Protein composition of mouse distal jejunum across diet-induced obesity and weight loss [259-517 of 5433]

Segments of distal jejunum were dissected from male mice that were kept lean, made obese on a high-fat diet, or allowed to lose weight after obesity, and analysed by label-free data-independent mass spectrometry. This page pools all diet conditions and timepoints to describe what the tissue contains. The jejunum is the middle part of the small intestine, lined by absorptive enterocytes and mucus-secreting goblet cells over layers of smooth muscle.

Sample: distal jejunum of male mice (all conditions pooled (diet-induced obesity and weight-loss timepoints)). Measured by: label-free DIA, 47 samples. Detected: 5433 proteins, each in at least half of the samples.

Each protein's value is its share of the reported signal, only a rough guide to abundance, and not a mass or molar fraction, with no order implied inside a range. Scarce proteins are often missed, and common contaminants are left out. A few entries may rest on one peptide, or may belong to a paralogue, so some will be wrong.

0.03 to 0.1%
Medium-chain specific acyl-CoA dehydrogenase, mitochondrial (Acadm); Very long-chain specific acyl-CoA dehydrogenase, mitochondrial (Acadvl); Angiotensin-converting enzyme 2 (Ace2); Peroxisomal acyl-coenzyme A oxidase 1 (Acox1); Low molecular weight phosphotyrosine protein phosphatase (Acp1); Long-chain-fatty-acid--CoA ligase 1 (Acsl1); N-acyl-aromatic-L-amino acid amidohydrolase (carboxylate-forming) (Acy3); Aminoacyl tRNA synthase complex-interacting multifunctional protein 1 (Aimp1); Aldo-keto reductase family 1 member C13 (Akr1c13); Retinal dehydrogenase 2 (Aldh1a2); Cytosolic 10-formyltetrahydrofolate dehydrogenase (Aldh1l1); Aldehyde dehydrogenase family 3 member A2 (Aldh3a2); Annexin A1 (Anxa1); Annexin A3 (Anxa3); Annexin A7 (Anxa7); Amine oxidase [copper-containing] 2 (Aoc2); Amine oxidase [copper-containing] 3 (Aoc3); AP-1 complex subunit beta-1 (Ap1b1); AP-2 complex subunit beta (Ap2b1); Acylamino-acid-releasing enzyme (Apeh); Adenine phosphoribosyltransferase (Aprt); Sodium/potassium-transporting ATPase subunit alpha-2 (Atp1a2); ATP synthase F(1) complex catalytic subunit beta, mitochondrial (Atp5f1b); Biglycan (Bgn); Calpain-1 catalytic subunit (Capn1); Calpain small subunit 1 (Capns1); Caveolin-1 (Cav1); Cadherin-1 (Cdh1); Cadherin-related family member 2 (Cdhr2); Cadherin-related family member 5 (Cdhr5).
Bile salt-activated lipase (Cel); Chymotrypsin-like elastase family member 1 (Cela1); Acidic mammalian chitinase (Chia); Calcium-activated chloride channel regulator 4A (Clca4a); Colipase (Clps); Collagen alpha-1(XVIII) chain (Col18a1); Collagen alpha-1(V) chain (Col5a1); Collagen alpha-4(VI) chain (Col6a4); Cytochrome c oxidase subunit 5B, mitochondrial (Cox5b); Lambda-crystallin homolog (Cryl1); Cystatin-B (Cstb); Lysosomal protective protein (Ctsa); Dipeptidyl peptidase 1 (Ctsc); Cathepsin S (Ctss); Src substrate cortactin (Cttn); Cytochrome b5 (Cyb5a); Cytochrome c1, heme protein, mitochondrial (Cyc1); Acyl-CoA-binding protein (Dbi); D-dopachrome decarboxylase (Ddt); ATP-dependent RNA helicase DDX1 (Ddx1); Dehydrogenase/reductase SDR family member 11 (Dhrs11); Dihydrolipoyllysine-residue acetyltransferase component of pyruvate dehydrogenase complex, mitochondrial (Dlat); Dihydrolipoyllysine-residue succinyltransferase component of 2-oxoglutarate dehydrogenase complex, mitochondrial (Dlst); Aspartyl aminopeptidase (Dnpep); Dipeptidyl peptidase 3 (Dpp3); Dermatopontin (Dpt); Elongation factor 1-delta (Eef1d); Eukaryotic initiation factor 4A-I (Eif4a1); Eukaryotic translation initiation factor 6 (Eif6); Alpha-enolase (Eno1).
Ectonucleotide pyrophosphatase/phosphodiesterase family member 3 (Enpp3); Bis(5'-adenosyl)-triphosphatase enpp4 (Enpp4); Ectonucleoside triphosphate diphosphohydrolase 1 (Entpd1); Epithelial cell adhesion molecule (Epcam); Epiplakin (Eppk1); Eosinophil peroxidase (Epx); Erlin-2 (Erlin2); Junctional adhesion molecule A (F11r); Fatty acid-binding protein, intestinal (Fabp2); Fibulin-5 (Fbln5); Farnesyl pyrophosphate synthase (Fdps); Fumarate hydratase, mitochondrial (Fh); Peptidyl-prolyl cis-trans isomerase FKBP1A (Fkbp1a); Peptidyl-prolyl cis-trans isomerase FKBP4 (Fkbp4); Fibronectin (Fn1); Ferritin heavy chain (Fth1); Ferritin light chain 1 (Ftl1); Glyceraldehyde-3-phosphate dehydrogenase (Gapdh); Lysophospholipase D GDPD1 (Gdpd1); Lactoylglutathione lyase (Glo1); Glyoxalase domain-containing protein 5 (Glod5); Guanine nucleotide-binding protein G(I)/G(S)/G(O) subunit gamma-12 (Gng12); Glutathione peroxidase 1 (Gpx1); Glutathione peroxidase 3 (Gpx3); Phospholipid hydroperoxide glutathione peroxidase GPX4 (Gpx4); Glyoxylate reductase/hydroxypyruvate reductase (Grhpr); Glutathione S-transferase A4 (Gsta4); Glutathione S-transferase P 1 (Gstp1); H-2 class II histocompatibility antigen, A-B alpha chain (H2-Aa); Histidine--tRNA ligase, mitochondrial (Hars2).
Beta-hexosaminidase subunit beta (Hexb); Hexokinase-1 (Hk1); Signal peptide peptidase (Hm13); Heterogeneous nuclear ribonucleoproteins C1/C2 (Hnrnpc); Heterogeneous nuclear ribonucleoprotein M (Hnrnpm); Protein Hook homolog 2 (Hook2); Hypoxanthine-guanine phosphoribosyltransferase (Hprt1); Hemopexin (Hpx); 17-beta-hydroxysteroid dehydrogenase type 6 (Hsd17b6); Heat shock protein HSP 90-beta (Hsp90ab1); Immunoglobulin kappa chain variable 6-17 (Igkv6-17); Ras GTPase-activating-like protein IQGAP1 (Iqgap1); Inositol-3-phosphate synthase 1 (Isyna1); Integrin beta-1 (Itgb1); Immunoglobulin J chain (Jchain); Histone acetyltransferase KAT8 (Kat8); Kallikrein-1 (Klk1); KRR1 small subunit processome component homolog (Krr1); Keratin, type I cytoskeletal 18 (Krt18); Laminin subunit alpha-5 (Lama5); Laminin subunit beta-1 (Lamb1); Laminin subunit gamma-1 (Lamc1); Lysosome-associated membrane glycoprotein 2 (Lamp2); Galectin-2 (Lgals2); Galectin-9 (Lgals9); Prelamin-A/C (Lmna); Lamin-B1 (Lmnb1); U6 snRNA-associated Sm-like protein LSm3 (Lsm3); Lumican (Lum); Core histone macro-H2A.1 (Macroh2a1).
Mesencephalic astrocyte-derived neurotrophic factor (Manf); Glutathione S-transferase 3, mitochondrial (Mgst3); Neprilysin (Mme); Mitochondrial carrier homolog 2 (Mtch2); Myotrophin (Mtpn); Unconventional myosin-Ia (Myo1a); Aminopeptidase NAALADL1 (Naaladl1); NAD(P)H-hydrate epimerase (Naxe); Na(+)/H(+) exchange regulatory cofactor NHE-RF1 (Nherf1); Nidogen-1 (Nid1); Nidogen-2 (Nid2); Puromycin-sensitive aminopeptidase (Npepps); Neuroplastin (Nptn); Nuclear pore complex protein Nup85 (Nup85); 2-oxoglutarate dehydrogenase complex component E1 (Ogdh); Ornithine transcarbamylase, mitochondrial (Otc); Ig kappa chain V-IV region S107B (P01680); Ig lambda-1 chain V region (P01723); Ig heavy chain V-III region A4 (P01796); Ig heavy chain V region AC38 205.12 (P06330); Ig heavy chain V region 6.96 (P18528); Pterin-4-alpha-carbinolamine dehydratase (Pcbd1); 6-phosphogluconate dehydrogenase, decarboxylating (Pgd); Phosphoglucomutase-like protein 5 (Pgm5); Glycerol-3-phosphate phosphatase (Pgp); Polymeric immunoglobulin receptor (Pigr); Phosphatidylinositol transfer protein alpha isoform (Pitpna); 1-phosphatidylinositol 4,5-bisphosphate phosphodiesterase beta-3 (Plcb3); Plastin-3 (Pls3); Pancreatic triacylglycerol lipase (Pnlip).
Peptidyl-prolyl cis-trans isomerase B (Ppib); Peptidyl-prolyl cis-trans isomerase D (Ppid); Serine/threonine-protein phosphatase PP1-beta catalytic subunit (Ppp1cb); Serine/threonine-protein phosphatase PP1-gamma catalytic subunit (Ppp1cc); Peroxiredoxin-4 (Prdx4); Peroxiredoxin-6 (Prdx6); Prolargin (Prelp); Prolyl endopeptidase (Prep); Glucosidase 2 subunit beta (Prkcsh); Proteasome subunit beta type-10 (Psmb10); Proteasome subunit beta type-5 (Psmb5); Proteasome subunit beta type-7 (Psmb7); Transcriptional activator protein Pur-alpha (Pura); Parvalbumin alpha (Pvalb); Pregnancy zone protein (Pzp); UV excision repair protein RAD23 homolog B (Rad23b); Retinol dehydrogenase 7 (Rdh7); Radixin (Rdx); Regenerating islet-derived protein 3-beta (Reg3b); Regenerating islet-derived protein 3-gamma (Reg3g); Aminopeptidase B (Rnpep); Large ribosomal subunit protein uL11 (Rpl12); Large ribosomal subunit protein eL13 (Rpl13); Large ribosomal subunit protein uL13 (Rpl13a); Large ribosomal subunit protein eL18 (Rpl18); Large ribosomal subunit protein uL24 (Rpl26); Large ribosomal subunit protein eL27 (Rpl27); Large ribosomal subunit protein uL15 (Rpl27a); Large ribosomal subunit protein uL29 (Rpl35); Large ribosomal subunit protein eL33 (Rpl35a).
Large ribosomal subunit protein uL4 (Rpl4); Large ribosomal subunit protein uL10 (Rplp0); Dolichyl-diphosphooligosaccharide--protein glycosyltransferase subunit 2 (Rpn2); Small ribosomal subunit protein eS10 (Rps10); Small ribosomal subunit protein uS17 (Rps11); Small ribosomal subunit protein eS12 (Rps12); Small ribosomal subunit protein uS15 (Rps13); Small ribosomal subunit protein eS25 (Rps25); Small ribosomal subunit protein eS28 (Rps28); Small ribosomal subunit protein eS8 (Rps8); Small ribosomal subunit protein uS4 (Rps9); Small ribosomal subunit protein uS2 (Rpsa); Protein S100-A13 (S100a13); Sorting and assembly machinery component 50 homolog (Samm50); Scinderin (Scin); Succinate dehydrogenase cytochrome b560 subunit, mitochondrial (Sdhc); Alpha-1-antitrypsin 1-4 (Serpina1d); Serine protease inhibitor A3K (Serpina3k); Protein SET (Set); Adapter Sh3bgrl (Sh3bgrl); SH3 domain-binding glutamic acid-rich-like protein 3 (Sh3bgrl3); ADP/ATP translocase 1 (Slc25a4); Sodium/glucose cotransporter 1 (Slc5a1); Small nuclear ribonucleoprotein Sm D1 (Snrpd1); Small nuclear ribonucleoprotein Sm D2 (Snrpd2); Small nuclear ribonucleoprotein F (Snrpf); Superoxide dismutase [Mn], mitochondrial (Sod2); Sorbitol dehydrogenase (Sord); Spectrin beta chain, non-erythrocytic 1 (Sptbn1); Serine/arginine-rich splicing factor 3 (Srsf3).
Translocon-associated protein subunit alpha (Ssr1); Serine-threonine kinase receptor-associated protein (Strap); Transgelin (Tagln); Threonine--tRNA ligase 1, cytoplasmic (Tars1); Transferrin receptor protein 1 (Tfrc); Transforming growth factor-beta-induced protein ig-h3 (Tgfbi); Thy-1 membrane glycoprotein (Thy1); Talin-1 (Tln1); Tenascin (Tnc); Tumor protein D52 (Tpd52); Translationally-controlled tumor protein (Tpt1); Trehalase (Treh); Translin (Tsn); Tubulin alpha-3 chain (Tuba3a); Thioredoxin domain-containing protein 5 (Txndc5); SUMO-conjugating enzyme UBC9 (Ube2i); Uridine phosphorylase 1 (Upp1); Vesicle-associated membrane protein-associated protein A (Vapa); Synaptic vesicle membrane protein VAT-1 homolog (Vat1); Transitional endoplasmic reticulum ATPase (Vcp).

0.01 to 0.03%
Cytoplasmic aconitate hydratase (Aco1); Delta-aminolevulinic acid dehydratase (Alad); Aldehyde dehydrogenase 1A1 (Aldh1a1); Neutral ceramidase (Asah2); Collagen alpha-1(XII) chain (Col12a1); Cytochrome c oxidase subunit 5A, mitochondrial (Cox5a); Oxygen-dependent coproporphyrinogen-III oxidase, mitochondrial (Cpox); Catenin alpha-1 (Ctnna1); DNA damage-binding protein 1 (Ddb1); Desmocollin-2 (Dsc2); Protein FAM234A (Fam234a); Filamin-C (Flnc); Glutathione S-transferase A1 (Gsta1); H-2 class II histocompatibility antigen, A beta chain (H2-Ab1); Heterogeneous nuclear ribonucleoprotein F (Hnrnpf); Isopentenyl-diphosphate Delta-isomerase 1 (Idi1); S-adenosylmethionine synthase isoform type-2 (Mat2a); NPC1-like intracellular cholesterol transporter 1 (Npc1l1); Ig kappa chain V-V region HP 124E1 (P01647); Ig lambda-1 chain C region (P01843); Prenylcysteine oxidase 1 (Pcyox1); Na(+)/H(+) exchange regulatory cofactor NHE-RF3 (Pdzk1); Lithostathine-2 (Reg2); Large ribosomal subunit protein eL14 (Rpl14).
Large ribosomal subunit protein eL28 (Rpl28); Large ribosomal subunit protein eL32 (Rpl32); Small nuclear ribonucleoprotein-associated protein B (Snrpb/Snrpn); Ubiquitin-conjugating enzyme E2 D2 (Ube2d2); Vimentin (Vim).